LOC_Os03g56800 (Inosine-5'-monophosphate dehydrogenase) in Oryza sativa

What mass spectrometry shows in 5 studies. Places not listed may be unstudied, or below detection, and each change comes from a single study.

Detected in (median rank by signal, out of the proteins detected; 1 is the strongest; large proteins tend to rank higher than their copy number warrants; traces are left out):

* cultured cells: rank 340 of 1900 (1 study)
* leaf (Oryza sativa with Magnaporthe oryzae): rank 670 of 2300 (1 study)
* leaf: rank 760 of 2900 (3 studies, 400 to 1400)
* shoot (Oryza sativa with Rhizoctonia solani): rank 970 of 4300 (1 study)
* shoot: rank 980 of 4300 (1 study)